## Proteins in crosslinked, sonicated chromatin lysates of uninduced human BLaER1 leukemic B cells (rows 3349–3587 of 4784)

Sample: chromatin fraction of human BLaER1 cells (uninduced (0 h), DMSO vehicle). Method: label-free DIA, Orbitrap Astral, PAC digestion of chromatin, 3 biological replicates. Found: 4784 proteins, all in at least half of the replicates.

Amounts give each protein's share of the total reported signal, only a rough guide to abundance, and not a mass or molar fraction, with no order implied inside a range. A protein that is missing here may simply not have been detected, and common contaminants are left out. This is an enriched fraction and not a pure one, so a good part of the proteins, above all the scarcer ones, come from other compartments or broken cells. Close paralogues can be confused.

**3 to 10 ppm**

| gene name | accession | protein name | known location |
| --- | --- | --- | --- |
| AASS | Q9UDR5 | Alpha-aminoadipic semialdehyde synthase, mitochondrial | mitochondrion |
| ACSL1 | P33121 | Long-chain-fatty-acid--CoA ligase 1 | mitochondrion and peroxisome |
| AGL | P35573 | Glycogen debranching enzyme | cytoplasm |
| AKAP8 | O43823 | A-kinase anchor protein 8 | nucleus and nucleolus |
| ANKLE2 | Q86XL3 | Ankyrin repeat and LEM domain-containing protein 2 | endoplasmic reticulum |
| APOBEC3G | Q9HC16 | DNA dC->dU-editing enzyme APOBEC-3G | cytoplasm and nucleus |
| ARHGEF18 | Q6ZSZ5 | Rho guanine nucleotide exchange factor 18 | cytoplasm and cytoskeleton |
| ARID1B | Q8NFD5 | AT-rich interactive domain-containing protein 1B | nucleus |
| ATAD2B | Q9ULI0 | ATPase family AAA domain-containing protein 2B | nucleus |
| ATF7IP | Q6VMQ6 | Activating transcription factor 7-interacting protein 1 | nucleus |
| ATG5 | Q9H1Y0 | Autophagy protein 5 | cytoplasm and preautophagosomal structure membrane |
| ATOX1 | O00244 | Copper transport protein ATOX1 |  |
| ATP13A1 | Q9HD20 | Endoplasmic reticulum transmembrane helix translocase | endoplasmic reticulum |
| ATP2B1 | P20020 | Plasma membrane calcium-transporting ATPase 1 | cell membrane and basolateral cell membrane |
| ATXN7L3B | Q96GX2 | Ataxin-7-like protein 3B | cytoplasm |
| AVEN | Q9NQS1 | Cell death regulator Aven | endomembrane system |
| BABAM1 | Q9NWV8 | BRISC and BRCA1-A complex member 1 | cytoplasm and nucleus |
| BCL11A | Q9H165 | BCL11 transcription factor A | cytoplasm and nucleus |
| BID | P55957 | BH3-interacting domain death agonist | cytoplasm and mitochondrion |
| BUB1B | O60566 | Mitotic checkpoint serine/threonine-protein kinase BUB1 beta | cytoplasm and nucleus |
| BUD13 | Q9BRD0 | BUD13 homolog | nucleus |
| C17orf75 | Q9HAS0 | Protein Njmu-R1 | Golgi and cytoplasmic vesicle |
| C2orf49 | Q9BVC5 | Ashwin | nucleus |
| CAMKK2 | Q96RR4 | Calcium/calmodulin-dependent protein kinase kinase 2 | nucleus and cytoplasm |
| CAPN2 | P17655 | Calpain-2 catalytic subunit | cytoplasm and cell membrane |
| CCNB2 | O95067 | G2/mitotic-specific cyclin-B2 |  |
| CD79B | P40259 | B-cell antigen receptor complex-associated protein beta chain | cell membrane |
| CDCA7L | Q96GN5 | Cell division cycle-associated 7-like protein | cytoplasm and nucleus |
| CDK12 | Q9NYV4 | Cyclin-dependent kinase 12 | nucleus |
| CERS2 | Q96G23 | Ceramide synthase 2 | endoplasmic reticulum |
| CHD2 | O14647 | Chromodomain-helicase-DNA-binding protein 2 | nucleus |
| CIZ1 | Q9ULV3 | Cip1-interacting zinc finger protein | nucleus |
| CKS1B | P61024 | Cyclin-dependent kinases regulatory subunit 1 |  |
| CNOT10 | Q9H9A5 | CCR4-NOT transcription complex subunit 10 | cytoplasm and nucleus |
| COG1 | Q8WTW3 | Conserved oligomeric Golgi complex subunit 1 | Golgi |
| COG5 | Q9UP83 | Conserved oligomeric Golgi complex subunit 5 | cytoplasm and cytosol |
| COG7 | P83436 | Conserved oligomeric Golgi complex subunit 7 | Golgi |
| COIL | P38432 | Coilin | nucleus and cajal body |
| COMMD10 | Q9Y6G5 | COMM domain-containing protein 10 | cytoplasm and nucleus |
| COMMD4 | Q9H0A8 | COMM domain-containing protein 4 | cytoplasm and nucleus |
| COPS7A | Q9UBW8 | COP9 signalosome complex subunit 7a | cytoplasm and nucleus |
| CPSF4 | O95639 | Cleavage and polyadenylation specificity factor subunit 4 | nucleus |
| CUSTOS | Q96C57 | Protein CUSTOS | nucleus |
| CYBC1 | Q9BQA9 | Cytochrome b-245 chaperone 1 | endoplasmic reticulum |
| CYTH1 | Q15438 | Cytohesin-1 | cell membrane and cytoplasm |
| DAXX | Q9UER7 | Death domain-associated protein 6 | cytoplasm and nucleus |
| DCP1B | Q8IZD4 | mRNA-decapping enzyme 1B | cytoplasm and nucleus |
| DDA1 | Q9BW61 | DET1- and DDB1-associated protein 1 |  |
| DDX28 | Q9NUL7 | Probable ATP-dependent RNA helicase DDX28 | nucleus and mitochondrion |
| DDX51 | Q8N8A6 | ATP-dependent RNA helicase DDX51 | nucleus and nucleolus |
| DDX52 | Q9Y2R4 | Probable ATP-dependent RNA helicase DDX52 | nucleus and nucleolus |
| DDX55 | Q8NHQ9 | ATP-dependent RNA helicase DDX55 | nucleus and nucleoplasm |
| DDX56 | Q9NY93 | Probable ATP-dependent RNA helicase DDX56 | nucleus and nucleolus |
| DIAPH2 | O60879 | Protein diaphanous homolog 2 | cytoplasm and cytosol |
| DMAP1 | Q9NPF5 | DNA methyltransferase 1-associated protein 1 | nucleus and cytoplasm |
| DMD | P11532 | Dystrophin | cell membrane and sarcolemma |
| DNAJC19 | Q96DA6 | Mitochondrial import inner membrane translocase subunit TIM14 | mitochondrion |
| EEF2K | O00418 | Eukaryotic elongation factor 2 kinase |  |
| EIF4G3 | O43432 | Eukaryotic translation initiation factor 4 gamma 3 |  |
| ELP6 | Q0PNE2 | Elongator complex protein 6 | cytoplasm and nucleus |
| ENDOG | Q14249 | Endonuclease G, mitochondrial | mitochondrion |
| EP400 | Q96L91 | E1A-binding protein p400 | nucleus |
| ERAP2 | Q6P179 | Endoplasmic reticulum aminopeptidase 2 | endoplasmic reticulum |
| ERCC6L | Q2NKX8 | DNA excision repair protein ERCC-6-like | chromosome and centromere |
| EXOC2 | Q96KP1 | Exocyst complex component 2 | midbody and midbody ring |
| EXOC3 | O60645 | Exocyst complex component 3 | cytoplasm and perinuclear region |
| EXOC7 | Q9UPT5 | Exocyst complex component 7 | cytoplasm and cytosol |
| FBRSL1 | Q9HCM7 | Fibrosin-1-like protein |  |
| FBXO7 | Q9Y3I1 | F-box only protein 7 | cytoplasm and nucleus |
| FCF1 | Q9Y324 | rRNA-processing protein FCF1 homolog | nucleus and nucleolus |
| FIS1 | Q9Y3D6 | Mitochondrial fission 1 protein | mitochondrion and peroxisome |
| FNTB | P49356 | Protein farnesyltransferase subunit beta |  |
| FOCAD | Q5VW36 | Focadhesin | cell junction and focal adhesion |
| GIT2 | Q14161 | ARF GTPase-activating protein GIT2 |  |
| GK | P32189 | Glycerol kinase | mitochondrion and nucleus |
| GLE1 | Q53GS7 | mRNA export factor GLE1 | nucleus and cytoplasm |
| GLIPR2 | Q9H4G4 | Golgi-associated plant pathogenesis-related protein 1 | Golgi |
| GLUL | P15104 | Glutamine synthetase | cytoplasm and cytosol |
| GNG2 | P59768 | Guanine nucleotide-binding protein G(I)/G(S)/G(O) subunit gamma-2 | cell membrane |
| GOLPH3 | Q9H4A6 | Golgi phosphoprotein 3 | Golgi and mitochondrion |
| GSK3B | P49841 | Glycogen synthase kinase-3 beta | cytoplasm and nucleus |
| GTF2H2/GTF2H2C | Q13888 | General transcription factor IIH subunit 2 | nucleus |
| GUSB | P08236 | Beta-glucuronidase | lysosome |
| HARS2 | P49590 | Histidine--tRNA ligase, mitochondrial | mitochondrion |
| HMMR | O75330 | Hyaluronan mediated motility receptor | cell surface and cytoplasm |
| HMOX2 | P30519 | Heme oxygenase 2 | microsome membrane and endoplasmic reticulum |
| HSPA13 | P48723 | Heat shock 70 kDa protein 13 | microsome and endoplasmic reticulum |
| IFRD2 | Q12894 | Interferon-related developmental regulator 2 |  |
| IKBKG | Q9Y6K9 | NF-kappa-B essential modulator | cytoplasm and nucleus |
| IMP4 | Q96G21 | U3 small nucleolar ribonucleoprotein protein IMP4 | nucleus and nucleolus |
| IMPA2 | O14732 | Inositol monophosphatase 2 | cytoplasm |
| INTS8 | Q75QN2 | Integrator complex subunit 8 | nucleus and chromosome |
| INTS9 | Q9NV88 | Integrator complex subunit 9 | nucleus and cytoplasm |
| KAT7 | O95251 | Histone acetyltransferase KAT7 | nucleus and chromosome |
| KCTD12 | Q96CX2 | BTB/POZ domain-containing protein KCTD12 | presynaptic cell membrane and postsynaptic cell membrane |
| KIN | O60870 | DNA/RNA-binding protein KIN17 | nucleus and cytoplasm |
| KRR1 | Q13601 | KRR1 small subunit processome component homolog | nucleus and nucleolus |
| KYAT3 | Q6YP21 | Kynurenine--oxoglutarate transaminase 3 |  |
| LAMTOR2 | Q9Y2Q5 | Ragulator complex protein LAMTOR2 | late endosome membrane and lysosome |
| LCMT2 | O60294 | tRNA wybutosine-synthesizing protein 4 |  |
| LRCH3 | Q96II8 | DISP complex protein LRCH3 | cytoplasm |
| LRRC8A | Q8IWT6 | Volume-regulated anion channel subunit LRRC8A | cell membrane and lysosome |
| LRWD1 | Q9UFC0 | Leucine-rich repeat and WD repeat-containing protein 1 | nucleus and chromosome |
| LXN | Q9BS40 | Latexin | cytoplasm |
| MACROD1 | Q9BQ69 | ADP-ribose glycohydrolase MACROD1 | nucleus |
| MAEA | Q7L5Y9 | E3 ubiquitin-protein transferase MAEA | cytoplasm and nucleus |
| MAK16 | Q9BXY0 | Protein MAK16 homolog | nucleus and nucleolus |
| MAP2K4 | P45985 | Dual specificity mitogen-activated protein kinase kinase 4 | cytoplasm and nucleus |
| MAP2K6 | P52564 | Dual specificity mitogen-activated protein kinase kinase 6 | nucleus and cytoplasm |
| MAP2K7 | O14733 | Dual specificity mitogen-activated protein kinase kinase 7 | nucleus and cytoplasm |
| MAP4K5 | Q9Y4K4 | Mitogen-activated protein kinase kinase kinase kinase 5 | cytoplasm |
| MARK3 | P27448 | MAP/microtubule affinity-regulating kinase 3 | cell membrane and cell projection |
| MARS2 | Q96GW9 | Methionine--tRNA ligase, mitochondrial | mitochondrion |
| MCCC1 | Q96RQ3 | Methylcrotonoyl-CoA carboxylase subunit alpha, mitochondrial | mitochondrion |
| MECP2 | P51608 | Methyl-CpG-binding protein 2 | nucleus |
| MED23 | Q9ULK4 | Mediator of RNA polymerase II transcription subunit 23 | nucleus |
| MED29 | Q9NX70 | Mediator of RNA polymerase II transcription subunit 29 | nucleus |
| MED4 | Q9NPJ6 | Mediator of RNA polymerase II transcription subunit 4 | nucleus |
| METTL5 | Q9NRN9 | rRNA N(6)-adenosine-methyltransferase METTL5 | nucleus and presynapse |
| MIOS | Q9NXC5 | GATOR2 complex protein MIOS | lysosome |
| MKLN1 | Q9UL63 | Muskelin | cytoplasm and cytosol |
| MLKL | Q8NB16 | Mixed lineage kinase domain-like protein | cytoplasm and cell membrane |
| MRFAP1 | Q9Y605 | MORF4 family-associated protein 1 | nucleus and cytoplasm |
| MRI1 | Q9BV20 | Methylthioribose-1-phosphate isomerase | nucleus and cytoplasm |
| MRM1 | Q6IN84 | rRNA methyltransferase 1, mitochondrial | mitochondrion |
| MRPL32 | Q9BYC8 | Large ribosomal subunit protein bL32m | mitochondrion |
| MRPL34 | Q9BQ48 | Large ribosomal subunit protein bL34m | mitochondrion |
| MRPS18B | Q9Y676 | Small ribosomal subunit protein mS40 | mitochondrion |
| MVK | Q03426 | Mevalonate kinase | cytoplasm and peroxisome |
| NAA35 | Q5VZE5 | N-alpha-acetyltransferase 35, NatC auxiliary subunit | cytoplasm |
| NAB2 | Q15742 | NGFI-A-binding protein 2 | nucleus |
| NAF1 | Q96HR8 | H/ACA ribonucleoprotein complex non-core subunit NAF1 | cytoplasm and nucleus |
| NCAPG2 | Q86XI2 | Condensin-2 complex subunit G2 | nucleus |
| NDE1 | Q9NXR1 | Nuclear distribution protein nudE homolog 1 | cytoplasm and cytoskeleton |
| NDUFAF6 | Q330K2 | NADH dehydrogenase (ubiquinone) complex I, assembly factor 6 | mitochondrion and cytoplasm |
| NDUFB5 | O43674 | NADH dehydrogenase [ubiquinone] 1 beta subcomplex subunit 5, mitochondrial | mitochondrion |
| NEIL2 | Q969S2 | Endonuclease 8-like 2 | nucleus |
| NF2 | P35240 | Merlin | cell projection and filopodium membrane |
| NFATC2 | Q13469 | Nuclear factor of activated T-cells, cytoplasmic 2 | cytoplasm and nucleus |
| NIBAN2 | Q96TA1 | Protein Niban 2 | cytoplasm and cytosol |
| NIBAN3 | Q86XR2 | Protein Niban 3 |  |
| NIT1 | Q86X76 | Deaminated glutathione amidase | mitochondrion and cytoplasm |
| NSD2 | O96028 | Histone-lysine N-methyltransferase NSD2 | nucleus and chromosome |
| NSUN4 | Q96CB9 | 5-cytosine rRNA methyltransferase NSUN4 | mitochondrion |
| NT5C3B | Q969T7 | 7-methylguanosine phosphate-specific 5'-nucleotidase | cytoplasm |
| NUDT11 | Q96G61 | Diphosphoinositol polyphosphate phosphohydrolase 3-beta | cytoplasm |
| OARD1 | Q9Y530 | ADP-ribose glycohydrolase OARD1 | nucleus and nucleoplasm |
| PACSIN3 | Q9UKS6 | Protein kinase C and casein kinase substrate in neurons protein 3 | cytoplasm and cell membrane |
| PALD1 | Q9ULE6 | Paladin | cytoplasm and cytosol |
| PARVG | Q9HBI0 | Gamma-parvin | cell junction and focal adhesion |
| PC | P11498 | Pyruvate carboxylase, mitochondrial | mitochondrion |
| PCF11 | O94913 | Pre-mRNA cleavage complex 2 protein Pcf11 | nucleus |
| PDCD2L | Q9BRP1 | Programmed cell death protein 2-like |  |
| PDF | Q9HBH1 | Peptide deformylase, mitochondrial | mitochondrion |
| PGP | A6NDG6 | Glycerol-3-phosphate phosphatase |  |
| PHF10 | Q8WUB8 | PHD finger protein 10 | nucleus |
| PHF14 | O94880 | PHD finger protein 14 | nucleus and chromosome |
| PHF3 | Q92576 | PHD finger protein 3 |  |
| PHF8 | Q9UPP1 | Histone lysine demethylase PHF8 | nucleus and nucleolus |
| PIK3C3 | Q8NEB9 | Phosphatidylinositol 3-kinase catalytic subunit type 3 | midbody and late endosome |
| PIP4K2A | P48426 | Phosphatidylinositol 5-phosphate 4-kinase type-2 alpha | cell membrane and nucleus |
| POLR2I | P36954 | DNA-directed RNA polymerase II subunit RPB9 | nucleus and nucleolus |
| POLR2M | P0CAP2 | DNA-directed RNA polymerase II subunit GRINL1A | nucleus |
| PPP1R12C | Q9BZL4 | Protein phosphatase 1 regulatory subunit 12C | cytoplasm and cytoskeleton |
| PPP1R2 | P41236 | Protein phosphatase inhibitor 2 |  |
| PRAG1 | Q86YV5 | Inactive tyrosine-protein kinase PRAG1 | cytoplasm and cell junction |
| PREB | Q9HCU5 | Guanine nucleotide-exchange factor SEC12 | endoplasmic reticulum and nucleus |
| PRKCE | Q02156 | Protein kinase C epsilon type | cytoplasm and cytoskeleton |
| PRKCI | P41743 | Protein kinase C iota type | cytoplasm and membrane |
| PRORP | O15091 | Mitochondrial ribonuclease P catalytic subunit | mitochondrion |
| PTAR1 | Q7Z6K3 | Protein prenyltransferase alpha subunit repeat-containing protein 1 |  |
| PTPN12 | Q05209 | Tyrosine-protein phosphatase non-receptor type 12 | cytoplasm and cell junction |
| R3HDM1 | Q15032 | R3H domain-containing protein 1 |  |
| RABL3 | Q5HYI8 | Rab-like protein 3 |  |
| RDH14 | Q9HBH5 | Retinol dehydrogenase 14 |  |
| RHEB | Q15382 | GTP-binding protein Rheb | endomembrane system and lysosome |
| RNF114 | Q9Y508 | E3 ubiquitin-protein ligase RNF114 | cytoplasm and nucleus |
| RNF220 | Q5VTB9 | E3 ubiquitin-protein ligase RNF220 | cytoplasm and nucleus |
| RNF31 | Q96EP0 | E3 ubiquitin-protein ligase RNF31 | cytoplasm |
| RPS19BP1 | Q86WX3 | Active regulator of SIRT1 | nucleus and nucleolus |
| SACS | Q9NZJ4 | Sacsin | cytoplasm |
| SAP130 | Q9H0E3 | Histone deacetylase complex subunit SAP130 | nucleus |
| SARS2 | Q9NP81 | Serine--tRNA ligase, mitochondrial | mitochondrion |
| SCML2 | Q9UQR0 | Sex comb on midleg-like protein 2 | nucleus |
| SCPEP1 | Q9HB40 | Retinoid-inducible serine carboxypeptidase | secreted |
| SCYL2 | Q6P3W7 | SCY1-like protein 2 | cytoplasmic vesicle and clathrin-coated vesicle |
| SEC24B | O95487 | Protein transport protein Sec24B | cytoplasmic vesicle and copii-coated vesicle membrane |
| SELENOF | O60613 | Selenoprotein F | endoplasmic reticulum |
| SHCBP1 | Q8NEM2 | SHC SH2 domain-binding protein 1 | midbody and cytoplasm |
| SLAIN2 | Q9P270 | SLAIN motif-containing protein 2 | cytoplasm and cytoskeleton |
| SLC2A1 | P11166 | Solute carrier family 2, facilitated glucose transporter member 1 | cell membrane and melanosome |
| SLC7A5 | Q01650 | Large neutral amino acids transporter small subunit 1 | apical cell membrane and cell membrane |
| SMAP2 | Q8WU79 | Stromal membrane-associated protein 2 | cytoplasm |
| SMARCAD1 | Q9H4L7 | SWI/SNF-related matrix-associated actin-dependent regulator of chromatin subfamily A containing DEAD/H box 1 | nucleus and chromosome |
| SPAST | Q9UBP0 | Spastin | membrane and endoplasmic reticulum |
| SPEN | Q96T58 | Msx2-interacting protein | nucleus |
| SPTLC2 | O15270 | Serine palmitoyltransferase 2 | endoplasmic reticulum |
| STARD7 | Q9NQZ5 | StAR-related lipid transfer protein 7, mitochondrial | mitochondrion |
| STRIP1 | Q5VSL9 | Striatin-interacting protein 1 | cytoplasm |
| STX10 | O60499 | Syntaxin-10 | Golgi |
| TAB1 | Q15750 | TGF-beta-activated kinase 1 and MAP3K7-binding protein 1 | cytoplasm and cytosol |
| TACC1 | O75410 | Transforming acidic coiled-coil-containing protein 1 | cytoplasm and nucleus |
| TAF4 | O00268 | Transcription initiation factor TFIID subunit 4 | nucleus |
| TAF6 | P49848 | Transcription initiation factor TFIID subunit 6 | nucleus |
| TATDN1 | Q6P1N9 | Deoxyribonuclease TATDN1 | nucleus |
| TDP2 | O95551 | Tyrosyl-DNA phosphodiesterase 2 | nucleus and pml body |
| TFB1M | Q8WVM0 | Dimethyladenosine transferase 1, mitochondrial | mitochondrion |
| TIFA | Q96CG3 | TRAF-interacting protein with FHA domain-containing protein A | cytoplasm |
| TIMM21 | Q9BVV7 | Mitochondrial import inner membrane translocase subunit Tim21 | mitochondrion |
| TLE5 | Q08117 | TLE family member 5 | nucleus |
| TMF1 | P82094 | TATA element modulatory factor | cytoplasm and nucleus |
| TOP3A | Q13472 | DNA topoisomerase 3-alpha | mitochondrion |
| TRAF6 | Q9Y4K3 | TNF receptor-associated factor 6 | cytoplasm and cell cortex |
| TRAPPC8 | Q9Y2L5 | Trafficking protein particle complex subunit 8 | Golgi |
| TTI1 | O43156 | TELO2-interacting protein 1 homolog | cytoplasm |
| TWF1 | Q12792 | Twinfilin-1 | cytoplasm and cytoskeleton |
| UAP1L1 | Q3KQV9 | UDP-N-acetylhexosamine pyrophosphorylase-like protein 1 |  |
| UBE4A | Q14139 | Ubiquitin conjugation factor E4 A | cytoplasm |
| UBE4B | O95155 | Ubiquitin conjugation factor E4 B | cytoplasm and nucleus |
| UBP1 | Q9NZI7 | Upstream-binding protein 1 | nucleus |
| UIMC1 | Q96RL1 | BRCA1-A complex subunit RAP80 | nucleus |
| UNC13D | Q70J99 | Protein unc-13 homolog D | cytoplasm and membrane |
| URB2 | Q14146 | Unhealthy ribosome biogenesis protein 2 homolog | nucleus and nucleolus |
| USP19 | O94966 | Ubiquitin carboxyl-terminal hydrolase 19 | endoplasmic reticulum |
| USP22 | Q9UPT9 | Ubiquitin carboxyl-terminal hydrolase 22 | nucleus and cytoplasm |
| USP36 | Q9P275 | Ubiquitin carboxyl-terminal hydrolase 36 | nucleus and nucleolus |
| UTP3 | Q9NQZ2 | Something about silencing protein 10 | nucleus and nucleolus |
| VAMP5 | O95183 | Vesicle-associated membrane protein 5 | cell membrane and endomembrane system |
| VPS11 | Q9H270 | Vacuolar protein sorting-associated protein 11 homolog | endosome and late endosome membrane |
| VPS28 | Q9UK41 | Vacuolar protein sorting-associated protein 28 homolog | cell membrane and late endosome membrane |
| VPS37A | Q8NEZ2 | Vacuolar protein sorting-associated protein 37A | late endosome membrane and nucleus |
| VPS37B | Q9H9H4 | Vacuolar protein sorting-associated protein 37B | late endosome membrane |
| WAC | Q9BTA9 | WW domain-containing adapter protein with coiled-coil | nucleus |
| WRN | Q14191 | Bifunctional 3'-5' exonuclease/ATP-dependent helicase WRN | nucleus and nucleolus |
| ZBTB11 | O95625 | Zinc finger and BTB domain-containing protein 11 | nucleus and nucleolus |
| ZFP36L1 | Q07352 | mRNA decay activator protein ZFP36L1 | nucleus and cytoplasm |
| ZFPL1 | O95159 | Zinc finger protein-like 1 | Golgi |
| ZNF609 | O15014 | Zinc finger protein 609 | nucleus |
| ZNF644 | Q9H582 | Zinc finger protein 644 | nucleus |